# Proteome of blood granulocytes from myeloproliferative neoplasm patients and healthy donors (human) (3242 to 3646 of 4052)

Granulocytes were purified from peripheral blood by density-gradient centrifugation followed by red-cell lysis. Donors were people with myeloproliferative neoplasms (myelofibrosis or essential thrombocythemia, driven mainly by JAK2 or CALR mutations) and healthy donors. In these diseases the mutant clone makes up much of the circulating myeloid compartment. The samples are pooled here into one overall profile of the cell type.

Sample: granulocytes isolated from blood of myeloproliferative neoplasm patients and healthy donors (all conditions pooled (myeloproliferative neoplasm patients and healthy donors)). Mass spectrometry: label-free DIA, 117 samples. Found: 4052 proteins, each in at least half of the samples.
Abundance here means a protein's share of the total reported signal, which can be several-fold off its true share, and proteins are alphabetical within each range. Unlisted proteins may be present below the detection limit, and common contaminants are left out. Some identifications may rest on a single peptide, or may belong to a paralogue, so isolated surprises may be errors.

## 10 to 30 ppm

| gene | protein id | name |
| --- | --- | --- |
| AAAS | Q9NRG9 | Aladin |
| AAMDC | Q9H7C9 | Mth938 domain-containing protein |
| ABAT | P80404 | 4-aminobutyrate aminotransferase, mitochondrial |
| ABCB6 | Q9NP58 | ATP-binding cassette sub-family B member 6 |
| ABCE1 | P61221 | ATP-binding cassette sub-family E member 1 |
| ABCG2 | Q9UNQ0 | Broad substrate specificity ATP-binding cassette transporter ABCG2 |
| ABHD12 | Q8N2K0 | Lysophosphatidylserine lipase ABHD12 |
| ACOT7 | O00154 | Cytosolic acyl coenzyme A thioester hydrolase |
| ACYP1 | P07311 | Acylphosphatase-1 |
| ADGRE2 | Q9UHX3 | Adhesion G protein-coupled receptor E2 |
| AGK | Q53H12 | Acylglycerol kinase, mitochondrial |
| AGO1 | Q9UL18 | Protein argonaute-1 |
| AGPAT1 | Q99943 | 1-acyl-sn-glycerol-3-phosphate acyltransferase alpha |
| AHCTF1 | Q8WYP5 | Protein ELYS |
| AHSG | P02765 | Alpha-2-HS-glycoprotein |
| AKAP17A | Q02040 | A-kinase anchor protein 17A |
| AKTIP | Q9H8T0 | AKT-interacting protein |
| ALG1 | Q9BT22 | Chitobiosyldiphosphodolichol beta-mannosyltransferase |
| ALG11 | Q2TAA5 | GDP-Man:Man(3)GlcNAc(2)-PP-Dol alpha-1,2-mannosyltransferase |
| ALG6 | Q9Y672 | Dolichyl pyrophosphate Man9GlcNAc2 alpha-1,3-glucosyltransferase |
| ANKRD28 | O15084 | Serine/threonine-protein phosphatase 6 regulatory ankyrin repeat subunit A |
| AP4B1 | Q9Y6B7 | AP-4 complex subunit beta-1 |
| APOL1 | O14791 | Apolipoprotein L1 |
| APOL2 | Q9BQE5 | Apolipoprotein L2 |
| AQR | O60306 | RNA helicase aquarius |
| ARFGAP1 | Q8N6T3 | ADP-ribosylation factor GTPase-activating protein 1 |
| ARHGAP17 | Q68EM7 | Rho GTPase-activating protein 17 |
| ARID2 | Q68CP9 | AT-rich interactive domain-containing protein 2 |
| ARIH2 | O95376 | E3 ubiquitin-protein ligase ARIH2 |
| ASNS | P08243 | Asparagine synthetase [glutamine-hydrolyzing] |
| ATP6V0A2 | Q9Y487 | V-type proton ATPase 116 kDa subunit a 2 |
| ATP9A | O75110 | Probable phospholipid-transporting ATPase IIA |
| AUP1 | Q9Y679 | Lipid droplet-regulating VLDL assembly factor AUP1 |
| B3GNT8 | Q7Z7M8 | UDP-GlcNAc:betaGal beta-1,3-N-acetylglucosaminyltransferase 8 |
| BAG1 | Q99933 | BAG family molecular chaperone regulator 1 |
| BAG5 | Q9UL15 | BAG family molecular chaperone regulator 5 |
| BAZ1B | Q9UIG0 | Tyrosine-protein kinase BAZ1B |
| BCAT2 | O15382 | Branched-chain-amino-acid aminotransferase, mitochondrial |
| BIRC6 | Q9NR09 | Dual E2 ubiquitin-conjugating enzyme/E3 ubiquitin-protein ligase BIRC6 |
| BLOC1S5 | Q8TDH9 | Biogenesis of lysosome-related organelles complex 1 subunit 5 |
| BORCS6 | Q96GS4 | BLOC-1-related complex subunit 6 |
| BTD | P43251 | Biotinidase |
| BUD31 | P41223 | Protein BUD31 homolog |
| C3AR1 | Q16581 | C3a anaphylatoxin chemotactic receptor |
| C7orf25 | Q9BPX7 | UPF0415 protein C7orf25 |
| C8B | P07358 | Complement component C8 beta chain |
| CA3 | P07451 | Carbonic anhydrase 3 |
| CAPN7 | Q9Y6W3 | Calpain-7 |
| CCDC91 | Q7Z6B0 | Coiled-coil domain-containing protein 91 |
| CCNK | O75909 | Cyclin-K |
| CD2BP2 | O95400 | CD2 antigen cytoplasmic tail-binding protein 2 |
| CD36 | P16671 | Platelet glycoprotein 4 |
| CDC5L | Q99459 | Cell division cycle 5-like protein |
| CDK7 | P50613 | Cyclin-dependent kinase 7 |
| CDKN2AIP | Q9NXV6 | CDKN2A-interacting protein |
| CFH | P08603 | Complement factor H |
| CHTOP | Q9Y3Y2 | Chromatin target of PRMT1 protein |
| CISD1 | Q9NZ45 | CDGSH iron-sulfur domain-containing protein 1 |
| CLPTM1 | O96005 | Putative lipid scramblase CLPTM1 |
| CMIP | Q8IY22 | C-Maf-inducing protein |
| CMTM5 | Q96DZ9 | CKLF-like MARVEL transmembrane domain-containing protein 5 |
| CMTR1 | Q8N1G2 | Cap-specific mRNA (nucleoside-2'-O-)-methyltransferase 1 |
| CNOT3 | O75175 | CCR4-NOT transcription complex subunit 3 |
| CNTRL | Q7Z7A1 | Centriolin |
| COG3 | Q96JB2 | Conserved oligomeric Golgi complex subunit 3 |
| COX6B1 | P14854 | Cytochrome c oxidase subunit 6B1 |
| CP | P00450 | Ceruloplasmin |
| CPB2 | Q96IY4 | Carboxypeptidase B2 |
| CPSF2 | Q9P2I0 | Cleavage and polyadenylation specificity factor subunit 2 |
| CPVL | Q9H3G5 | Probable serine carboxypeptidase CPVL |
| CRADD | P78560 | Death domain-containing protein CRADD |
| CRELD2 | Q6UXH1 | Protein disulfide isomerase CRELD2 |
| CSTF2 | P33240 | Cleavage stimulation factor subunit 2 |
| CTR9 | Q6PD62 | RNA polymerase-associated protein CTR9 homolog |
| CWF19L1 | Q69YN2 | CWF19-like protein 1 |
| DAPP1 | Q9UN19 | Dual adapter for phosphotyrosine and 3-phosphotyrosine and 3-phosphoinositide |
| DBN1 | Q16643 | Drebrin |
| DBT | P11182 | Lipoamide acyltransferase component of branched-chain alpha-keto acid dehydrogenase complex, mitochondrial |
| DCAF8 | Q5TAQ9 | DDB1- and CUL4-associated factor 8 |
| DCUN1D5 | Q9BTE7 | DCN1-like protein 5 |
| DDAH1 | O94760 | N(G),N(G)-dimethylarginine dimethylaminohydrolase 1 |
| DGLUCY | Q7Z3D6 | D-glutamate cyclase, mitochondrial |
| DLGAP4 | Q9Y2H0 | Disks large-associated protein 4 |
| DMAP1 | Q9NPF5 | DNA methyltransferase 1-associated protein 1 |
| DNAJA1 | P31689 | DnaJ homolog subfamily A member 1 |
| DOK2 | O60496 | Docking protein 2 |
| DPAGT1 | Q9H3H5 | UDP-N-acetylglucosamine--dolichyl-phosphate N-acetylglucosaminephosphotransferase |
| DPEP2 | Q9H4A9 | Dipeptidase 2 |
| DPF2 | Q92785 | Zinc finger protein ubi-d4 |
| DPM3 | Q9P2X0 | Dolichol-phosphate mannosyltransferase subunit 3 |
| DTD1 | Q8TEA8 | D-aminoacyl-tRNA deacylase 1 |
| DTX3L | Q8TDB6 | E3 ubiquitin-protein ligase DTX3L |
| DUSP12 | Q9UNI6 | Dual specificity protein phosphatase 12 |
| ECE1 | P42892 | Endothelin-converting enzyme 1 |
| EDF1 | O60869 | Endothelial differentiation-related factor 1 |
| EEA1 | Q15075 | Early endosome antigen 1 |
| EFR3A | Q14156 | Protein EFR3 homolog A |
| EHBP1L1 | Q8N3D4 | EH domain-binding protein 1-like protein 1 |
| EIF2A | Q9BY44 | Eukaryotic translation initiation factor 2A |
| EIF2AK4 | Q9P2K8 | eIF-2-alpha kinase GCN2 |
| EIF2B4 | Q9UI10 | Translation initiation factor eIF2B subunit delta |
| EIF2D | P41214 | Eukaryotic translation initiation factor 2D |
| EIF3C | Q99613 | Eukaryotic translation initiation factor 3 subunit C |
| EIF4E3 | Q8N5X7 | Eukaryotic translation initiation factor 4E type 3 |
| EIF5B | O60841 | Eukaryotic translation initiation factor 5B |
| EMILIN1 | Q9Y6C2 | EMILIN-1 |
| ENSA | O43768 | Alpha-endosulfine |
| EPPK1 | P58107 | Epiplakin |
| ERAP2 | Q6P179 | Endoplasmic reticulum aminopeptidase 2 |
| ERBIN | Q96RT1 | Erbin |
| FADD | Q13158 | FAS-associated death domain protein |
| FBLN1 | P23142 | Fibulin-1 |
| FBXO6 | Q9NRD1 | F-box only protein 6 |
| FKBP11 | Q9NYL4 | Peptidyl-prolyl cis-trans isomerase FKBP11 |
| FKBP5 | Q13451 | Peptidyl-prolyl cis-trans isomerase FKBP5 |
| FLAD1 | Q8NFF5 | FAD synthase |
| FLYWCH2 | Q96CP2 | FLYWCH family member 2 |
| FTO | Q9C0B1 | Alpha-ketoglutarate-dependent dioxygenase FTO |
| FXR1 | P51114 | RNA-binding protein FXR1 |
| G3BP2 | Q9UN86 | Ras GTPase-activating protein-binding protein 2 |
| GALE | Q14376 | UDP-glucose 4-epimerase |
| GALNT2 | Q10471 | Polypeptide N-acetylgalactosaminyltransferase 2 |
| GBP1 | P32455 | Guanylate-binding protein 1 |
| GC | P02774 | Vitamin D-binding protein |
| GGA3 | Q9NZ52 | ADP-ribosylation factor-binding protein GGA3 |
| GHDC | Q8N2G8 | GH3 domain-containing protein |
| GIMAP1 | Q8WWP7 | GTPase IMAP family member 1 |
| GLG1 | Q92896 | Golgi apparatus protein 1 |
| GMDS | O60547 | GDP-mannose 4,6 dehydratase |
| GNL1 | P36915 | Guanine nucleotide-binding protein-like 1 |
| GOLGA2 | Q08379 | Golgin subfamily A member 2 |
| GOLGA3 | Q08378 | Golgin subfamily A member 3 |
| GOSR2 | O14653 | Golgi SNAP receptor complex member 2 |
| GP5 | P40197 | Platelet glycoprotein V |
| GPX3 | P22352 | Glutathione peroxidase 3 |
| GTF2A2 | P52657 | Transcription initiation factor IIA subunit 2 |
| GTF3C4 | Q9UKN8 | General transcription factor 3C polypeptide 4 |
| GTPBP2 | Q9BX10 | GTP-binding protein 2 |
| GZMA | P12544 | Granzyme A |
| HABP2 | Q14520 | Factor VII-activating protease |
| HBS1L | Q9Y450 | HBS1-like protein |
| HDAC2 | Q92769 | Histone deacetylase 2 |
| HDDC3 | Q8N4P3 | Guanosine-3',5'-bis(diphosphate) 3'-pyrophosphohydrolase MESH1 |
| HDHD3 | Q9BSH5 | Haloacid dehalogenase-like hydrolase domain-containing protein 3 |
| HEATR5B | Q9P2D3 | HEAT repeat-containing protein 5B |
| HLA-F | P30511 | HLA class I histocompatibility antigen, alpha chain F |
| HMBS | P08397 | Porphobilinogen deaminase |
| HMGN2 | P05204 | Non-histone chromosomal protein HMG-17 |
| HPSE | Q9Y251 | Heparanase |
| HPX | P02790 | Hemopexin |
| HRG | P04196 | Histidine-rich glycoprotein |
| HSD17B8 | Q92506 | (3R)-3-hydroxyacyl-CoA dehydrogenase |
| HSPH1 | Q92598 | Heat shock protein 105 kDa |
| IDNK | Q5T6J7 | Probable gluconokinase |
| IFIT5 | Q13325 | Interferon-induced protein with tetratricopeptide repeats 5 |
| IGHG3 | P01860 | Immunoglobulin heavy constant gamma 3 |
| INPP5A | Q14642 | Inositol polyphosphate-5-phosphatase A |
| INTS11 | Q5TA45 | Integrator complex subunit 11 |
| INTS13 | Q9NVM9 | Integrator complex subunit 13 |
| INTS4 | Q96HW7 | Integrator complex subunit 4 |
| IPO4 | Q8TEX9 | Importin-4 |
| IPO8 | O15397 | Importin-8 |
| IRF9 | Q00978 | Interferon regulatory factor 9 |
| ITGA5 | P08648 | Integrin alpha-5 |
| ITSN2 | Q9NZM3 | Intersectin-2 |
| IWS1 | Q96ST2 | Protein IWS1 homolog |
| JUP | P14923 | Junction plakoglobin |
| KDM1A | O60341 | Lysine-specific histone demethylase 1A |
| KDM1B | Q8NB78 | Lysine-specific histone demethylase 2 |
| KIF13A | Q9H1H9 | Kinesin-like protein KIF13A |
| KIF21B | O75037 | Kinesin-like protein KIF21B |
| KLC4 | Q9NSK0 | Kinesin light chain 4 |
| KPNA6 | O60684 | Importin subunit alpha-7 |
| LARP7 | Q4G0J3 | La-related protein 7 |
| LAS1L | Q9Y4W2 | Ribosomal biogenesis protein LAS1L |
| LEPROT | O15243 | Leptin receptor gene-related protein |
| LHPP | Q9H008 | Phospholysine phosphohistidine inorganic pyrophosphate phosphatase |
| LILRB3 | O75022 | Leukocyte immunoglobulin-like receptor subfamily B member 3 |
| LPL | P06858 | Lipoprotein lipase |
| LRMDA | Q9H2I8 | Leucine-rich melanocyte differentiation-associated protein |
| LTN1 | O94822 | E3 ubiquitin-protein ligase listerin |
| LY6G6F | Q5SQ64 | Lymphocyte antigen 6 complex locus protein G6f |
| LYST | Q99698 | Lysosomal-trafficking regulator |
| M6PR | P20645 | Cation-dependent mannose-6-phosphate receptor |
| MACF1 | MACF1 |  |
| MAGOH | P61326 | Protein mago nashi homolog |
| MALT1 | Q9UDY8 | Mucosa-associated lymphoid tissue lymphoma translocation protein 1 |
| MAP3K7 | O43318 | Mitogen-activated protein kinase kinase kinase 7 |
| MAP4 | P27816 | Microtubule-associated protein 4 |
| MAP4K4 | O95819 | Mitogen-activated protein kinase kinase kinase kinase 4 |
| MAP7D1 | Q3KQU3 | MAP7 domain-containing protein 1 |
| MAPK13 | O15264 | Mitogen-activated protein kinase 13 |
| MBOAT2 | Q6ZWT7 | Membrane-bound glycerophospholipid O-acyltransferase 2 |
| MED15 | Q96RN5 | Mediator of RNA polymerase II transcription subunit 15 |
| MEGF9 | Q9H1U4 | Multiple epidermal growth factor-like domains protein 9 |
| METTL7B | METTL7B |  |
| MGAT5 | Q09328 | Alpha-1,6-mannosylglycoprotein 6-beta-N-acetylglucosaminyltransferase A |
| MIA2 | Q96PC5 | Melanoma inhibitory activity protein 2 |
| MINPP1 | Q9UNW1 | Multiple inositol polyphosphate phosphatase 1 |
| MIX23 | Q4VC31 | Protein MIX23 |
| MMS19 | Q96T76 | MMS19 nucleotide excision repair protein homolog |
| MORC3 | Q14149 | MORC family CW-type zinc finger protein 3 |
| MPIG6B | O95866 | Megakaryocyte and platelet inhibitory receptor G6b |
| MRPL21 | Q7Z2W9 | Large ribosomal subunit protein bL21m |
| MSH3 | P20585 | DNA mismatch repair protein Msh3 |
| MSH6 | P52701 | DNA mismatch repair protein Msh6 |
| MT-CO1 | P00395 | Cytochrome c oxidase subunit 1 |
| MT-CO3 | P00414 | Cytochrome c oxidase subunit 3 |
| MTMR9 | Q96QG7 | Myotubularin-related protein 9 |
| MTX2 | O75431 | Metaxin-2 |
| MVK | Q03426 | Mevalonate kinase |
| MYL4 | P12829 | Myosin light chain 4 |
| N4BP1 | O75113 | NEDD4-binding protein 1 |
| NBAS | A2RRP1 | NBAS subunit of NRZ tethering complex |
| NDUFA12 | Q9UI09 | NADH dehydrogenase [ubiquinone] 1 alpha subcomplex subunit 12 |
| NDUFA5 | Q16718 | NADH dehydrogenase [ubiquinone] 1 alpha subcomplex subunit 5 |
| NDUFA6 | P56556 | NADH dehydrogenase [ubiquinone] 1 alpha subcomplex subunit 6 |
| NECAP1 | Q8NC96 | Adaptin ear-binding coat-associated protein 1 |
| NEDD9 | Q14511 | Enhancer of filamentation 1 |
| NELFA | Q9H3P2 | Negative elongation factor A |
| NEXN | Q0ZGT2 | Nexilin |
| NINJ1 | Q92982 | Ninjurin-1 |
| NME3 | Q13232 | Nucleoside diphosphate kinase 3 |
| NMNAT1 | Q9HAN9 | Nicotinamide/nicotinic acid mononucleotide adenylyltransferase 1 |
| NNMT | P40261 | Nicotinamide N-methyltransferase |
| NOP9 | Q86U38 | Nucleolar protein 9 |
| NPTN | Q9Y639 | Neuroplastin |
| NT5C | Q8TCD5 | 5'(3')-deoxyribonucleotidase, cytosolic type |
| NT5DC1 | Q5TFE4 | 5'-nucleotidase domain-containing protein 1 |
| NUP188 | Q5SRE5 | Nucleoporin NUP188 |
| NUP214 | P35658 | Nuclear pore complex protein Nup214 |
| NUP37 | Q8NFH4 | Nucleoporin Nup37 |
| OAT | P04181 | Ornithine aminotransferase, mitochondrial |
| OCIAD1 | Q9NX40 | OCIA domain-containing protein 1 |
| OXCT1 | P55809 | Succinyl-CoA:3-ketoacid coenzyme A transferase 1, mitochondrial |
| P2RX4 | Q99571 | P2X purinoceptor 4 |
| PACS2 | Q86VP3 | Phosphofurin acidic cluster sorting protein 2 |
| PARP10 | Q53GL7 | Protein mono-ADP-ribosyltransferase PARP10 |
| PARP12 | Q9H0J9 | Protein mono-ADP-ribosyltransferase PARP12 |
| PARP16 | Q8N5Y8 | Protein mono-ADP-ribosyltransferase PARP16 |
| PBXIP1 | Q96AQ6 | Pre-B-cell leukemia transcription factor-interacting protein 1 |
| PDE5A | O76074 | cGMP-specific 3',5'-cyclic phosphodiesterase |
| PDK1 | Q15118 | [Pyruvate dehydrogenase (acetyl-transferring)] kinase isozyme 1, mitochondrial |
| PDLIM1 | O00151 | PDZ and LIM domain protein 1 |
| PDP1 | Q9P0J1 | [Pyruvate dehydrogenase [acetyl-transferring]]-phosphatase 1, mitochondrial |
| PDPR | Q8NCN5 | Pyruvate dehydrogenase phosphatase regulatory subunit, mitochondrial |
| PDZD8 | Q8NEN9 | PDZ domain-containing protein 8 |
| PEX16 | Q9Y5Y5 | Peroxisomal membrane protein PEX16 |
| PFDN5 | Q99471 | Prefoldin subunit 5 |
| PHOSPHO1 | Q8TCT1 | Phosphoethanolamine/phosphocholine phosphatase |
| PIGS | Q96S52 | GPI-anchor transamidase component PIGS |
| PIK3CG | P48736 | Phosphatidylinositol 4,5-bisphosphate 3-kinase catalytic subunit gamma isoform |
| PITPNC1 | Q9UKF7 | Cytoplasmic phosphatidylinositol transfer protein 1 |
| PITPNM1 | O00562 | Membrane-associated phosphatidylinositol transfer protein 1 |
| PLAU | P00749 | Urokinase-type plasminogen activator |
| PLEKHF2 | Q9H8W4 | Pleckstrin homology domain-containing family F member 2 |
| PLS1 | Q14651 | Plastin-1 |
| PLXDC2 | Q6UX71 | Plexin domain-containing protein 2 |
| PNKP | Q96T60 | Bifunctional polynucleotide phosphatase/kinase |
| PNPO | Q9NVS9 | Pyridoxine-5'-phosphate oxidase |
| POGLUT3 | Q7Z4H8 | Protein O-glucosyltransferase 3 |
| POGZ | Q7Z3K3 | Pogo transposable element with ZNF domain |
| PPOX | P50336 | Protoporphyrinogen oxidase |
| PPP1R8 | Q12972 | Nuclear inhibitor of protein phosphatase 1 |
| PPP2R1B | P30154 | Serine/threonine-protein phosphatase 2A 65 kDa regulatory subunit A beta isoform |
| PPP4R2 | Q9NY27 | Serine/threonine-protein phosphatase 4 regulatory subunit 2 |
| PRF1 | P14222 | Perforin-1 |
| PRKRA | O75569 | Interferon-inducible double-stranded RNA-dependent protein kinase activator A |
| PRPF4B | PRPF4B |  |
| PSME4 | Q14997 | Proteasome activator complex subunit 4 |
| PSMG1 | O95456 | Proteasome assembly chaperone 1 |
| PTEN | P60484 | Phosphatidylinositol 3,4,5-trisphosphate 3-phosphatase and dual-specificity protein phosphatase PTEN |
| PTGS1 | P23219 | Prostaglandin G/H synthase 1 |
| PTP4A2 | Q12974 | Protein tyrosine phosphatase type IVA 2 |
| PTPN23 | Q9H3S7 | Tyrosine-protein phosphatase non-receptor type 23 |
| RABEP1 | Q15276 | Rab GTPase-binding effector protein 1 |
| RAD21 | O60216 | Double-strand-break repair protein rad21 homolog |
| RAD9A | Q99638 | Cell cycle checkpoint control protein RAD9A |
| RALBP1 | Q15311 | RalA-binding protein 1 |
| RB1 | P06400 | Retinoblastoma-associated protein |
| RBBP7 | Q16576 | Histone-binding protein RBBP7 |
| RBM47 | A0AV96 | RNA-binding protein 47 |
| REEP4 | Q9H6H4 | Receptor expression-enhancing protein 4 |
| REPS2 | Q8NFH8 | RalBP1-associated Eps domain-containing protein 2 |
| RFC3 | P40938 | Replication factor C subunit 3 |
| RHAG | Q02094 | Ammonium transporter Rh type A |
| RIT1 | Q92963 | GTP-binding protein Rit1 |
| RNASEH2A | O75792 | Ribonuclease H2 subunit A |
| RNASEH2C | Q8TDP1 | Ribonuclease H2 subunit C |
| RNASEL | Q05823 | 2-5A-dependent ribonuclease |
| ROCK2 | O75116 | Rho-associated protein kinase 2 |
| RPL13A | P40429 | Large ribosomal subunit protein uL13 |
| RPL15 | P61313 | Large ribosomal subunit protein eL15 |
| RPL21 | P46778 | Large ribosomal subunit protein eL21 |
| RPL32 | P62910 | Large ribosomal subunit protein eL32 |
| RPL38 | P63173 | Large ribosomal subunit protein eL38 |
| RPS21 | P63220 | Small ribosomal subunit protein eS21 |
| RPS6KA4 | O75676 | Ribosomal protein S6 kinase alpha-4 |
| RPTOR | Q8N122 | Regulatory-associated protein of mTOR |
| RRM1 | P23921 | Ribonucleoside-diphosphate reductase large subunit |
| RRM2B | Q7LG56 | Ribonucleoside-diphosphate reductase subunit M2 B |
| SAMSN1 | Q9NSI8 | SAM domain-containing protein SAMSN-1 |
| SAP18 | O00422 | Histone deacetylase complex subunit SAP18 |
| SBF1 | O95248 | Myotubularin-related protein 5 |
| SCAF4 | O95104 | SR-related and CTD-associated factor 4 |
| SCAMP1 | O15126 | Secretory carrier-associated membrane protein 1 |
| SCAMP3 | O14828 | Secretory carrier-associated membrane protein 3 |
| SCGB1D2 | O95969 | Secretoglobin family 1D member 2 |
| SCPEP1 | Q9HB40 | Retinoid-inducible serine carboxypeptidase |
| SDR39U1 | Q9NRG7 | Epimerase family protein SDR39U1 |
| SEC11C | Q9BY50 | Signal peptidase complex catalytic subunit SEC11C |
| SEC23B | Q15437 | Protein transport protein Sec23B |
| SEC24A | O95486 | Protein transport protein Sec24A |
| SEC24B | O95487 | Protein transport protein Sec24B |
| SEC24D | O94855 | Protein transport protein Sec24D |
| SEPTIN11 | Q9NVA2 | Septin-11 |
| SERPINC1 | P01008 | Antithrombin-III |
| SF3B6 | Q9Y3B4 | Splicing factor 3B subunit 6 |
| SFXN3 | Q9BWM7 | Sideroflexin-3 |
| SH2D3C | Q8N5H7 | SH2 domain-containing protein 3C |
| SH3BGRL2 | Q9UJC5 | SH3 domain-binding glutamic acid-rich-like protein 2 |
| SHFL | Q9NUL5 | Shiftless antiviral inhibitor of ribosomal frameshifting protein |
| SIAE | Q9HAT2 | Sialate O-acetylesterase |
| SIGMAR1 | Q99720 | Sigma non-opioid intracellular receptor 1 |
| SLC33A1 | O00400 | Acetyl-coenzyme A transporter 1 |
| SLC35B1 | P78383 | Solute carrier family 35 member B1 |
| SLC35B2 | Q8TB61 | Adenosine 3'-phospho 5'-phosphosulfate transporter 1 |
| SLC36A1 | Q7Z2H8 | Proton-coupled amino acid transporter 1 |
| SLC39A7 | Q92504 | Zinc transporter SLC39A7 |
| SLC3A2 | P08195 | Amino acid transporter heavy chain SLC3A2 |
| SLPI | P03973 | Antileukoproteinase |
| SLTM | Q9NWH9 | SAFB-like transcription modulator |
| SMAD2 | Q15796 | Mothers against decapentaplegic homolog 2 |
| SMAP | O00193 | Small acidic protein |
| SMC6 | Q96SB8 | Structural maintenance of chromosomes protein 6 |
| SNX4 | O95219 | Sorting nexin-4 |
| SP100 | P23497 | Nuclear autoantigen Sp-100 |
| SPAG9 | O60271 | C-Jun-amino-terminal kinase-interacting protein 4 |
| SPTLC1 | O15269 | Serine palmitoyltransferase 1 |
| SRA1 | Q9HD15 | Steroid receptor RNA activator 1 |
| SRC | P12931 | Proto-oncogene tyrosine-protein kinase Src |
| SRPK2 | P78362 | SRSF protein kinase 2 |
| SRSF4 | Q08170 | Serine/arginine-rich splicing factor 4 |
| SRSF6 | Q13247 | Serine/arginine-rich splicing factor 6 |
| SSH1 | Q8WYL5 | Protein phosphatase Slingshot homolog 1 |
| STAG1 | Q8WVM7 | Cohesin subunit SA-1 |
| STAMBP | O95630 | STAM-binding protein |
| STK19 | STK19 |  |
| STRADA | Q7RTN6 | STE20-related kinase adapter protein alpha |
| STX10 | O60499 | Syntaxin-10 |
| SUMO1 | P63165 | Small ubiquitin-related modifier 1 |
| SYTL3 | Q4VX76 | Synaptotagmin-like protein 3 |
| TAOK1 | Q7L7X3 | Serine/threonine-protein kinase TAO1 |
| TAPT1 | Q6NXT6 | Transmembrane anterior posterior transformation protein 1 homolog |
| TBC1D22A | Q8WUA7 | TBC1 domain family member 22A |
| TBC1D2B | Q9UPU7 | TBC1 domain family member 2B |
| TBCD | Q9BTW9 | Tubulin-specific chaperone D |
| TBCE | Q15813 | Tubulin-specific chaperone E |
| TCEAL3 | Q969E4 | Transcription elongation factor A protein-like 3 |
| TCP11L1 | Q9NUJ3 | T-complex protein 11-like protein 1 |
| TERF2 | Q15554 | Telomeric repeat-binding factor 2 |
| TESC | Q96BS2 | Calcineurin B homologous protein 3 |
| TEX10 | Q9NXF1 | Testis-expressed protein 10 |
| TFRC | P02786 | Transferrin receptor protein 1 |
| THUMPD1 | Q9NXG2 | THUMP domain-containing protein 1 |
| TIMM17B | O60830 | Mitochondrial import inner membrane translocase subunit Tim17-B |
| TIMM50 | Q3ZCQ8 | Mitochondrial import inner membrane translocase subunit TIM50 |
| TIMP1 | P01033 | Metalloproteinase inhibitor 1 |
| TJP2 | Q9UDY2 | Tight junction protein 2 |
| TMEM106B | Q9NUM4 | Transmembrane protein 106B |
| TMEM128 | Q5BJH2 | Transmembrane protein 128 |
| TMEM209 | Q96SK2 | Transmembrane protein 209 |
| TNFRSF1B | P20333 | Tumor necrosis factor receptor superfamily member 1B |
| TOMM40 | O96008 | Mitochondrial import receptor subunit TOM40 homolog |
| TOMM70 | O94826 | Mitochondrial import receptor subunit TOM70 |
| TOR1AIP2 | TOR1AIP2 |  |
| TPRKB | Q9Y3C4 | EKC/KEOPS complex subunit TPRKB |
| TRAPPC14 | Q8WVR3 | Trafficking protein particle complex subunit 14 |
| TRIR | Q9BQ61 | Telomerase RNA component interacting RNase |
| TRMT10C | Q7L0Y3 | tRNA methyltransferase 10 homolog C |
| TRPM2 | O94759 | Transient receptor potential cation channel subfamily M member 2 |
| TTC38 | Q5R3I4 | Tetratricopeptide repeat protein 38 |
| TTPAL | Q9BTX7 | Alpha-tocopherol transfer protein-like |
| TUT7 | Q5VYS8 | Terminal uridylyltransferase 7 |
| TXNRD2 | Q9NNW7 | Thioredoxin reductase 2, mitochondrial |
| UBE2F | Q969M7 | NEDD8-conjugating enzyme UBE2F |
| UBE2J1 | Q9Y385 | Ubiquitin-conjugating enzyme E2 J1 |
| UBQLN2 | Q9UHD9 | Ubiquilin-2 |
| UBR1 | Q8IWV7 | E3 ubiquitin-protein ligase UBR1 |
| UBXN4 | Q92575 | UBX domain-containing protein 4 |
| UGDH | O60701 | UDP-glucose 6-dehydrogenase |
| UQCR11 | O14957 | Cytochrome b-c1 complex subunit 10 |
| USP9Y | O00507 | Ubiquitin carboxyl-terminal hydrolase 9Y |
| UTRN | P46939 | Utrophin |
| VPS45 | Q9NRW7 | Vacuolar protein sorting-associated protein 45 |
| WASH6P | Q9NQA3 | WAS protein family homolog 6 |
| WASHC2A | Q641Q2 | WASH complex subunit 2A |
| WDFY3 | Q8IZQ1 | WD repeat and FYVE domain-containing protein 3 |
| WDR18 | Q9BV38 | WD repeat-containing protein 18 |
| WDR7 | Q9Y4E6 | WD repeat-containing protein 7 |
| WDR77 | Q9BQA1 | Methylosome protein WDR77 |
| WNK1 | Q9H4A3 | Serine/threonine-protein kinase WNK1 |
| XRN1 | Q8IZH2 | 5'-3' exoribonuclease 1 |
| ZFR | Q96KR1 | Zinc finger RNA-binding protein |
| ZNF512 | Q96ME7 | Zinc finger protein 512 |